# nde-2 – NADH:ubiquinone reductase (non-electrogenic) in Neurospora crassa

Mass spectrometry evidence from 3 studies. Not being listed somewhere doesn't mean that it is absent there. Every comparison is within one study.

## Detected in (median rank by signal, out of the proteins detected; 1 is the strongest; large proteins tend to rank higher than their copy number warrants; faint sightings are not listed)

* mycelium | #350 of 3600 (1 study)
* cultured cells | #380 of 3200 (2 studies, 210 to 540)
* conidia | #710 of 3600 (1 study)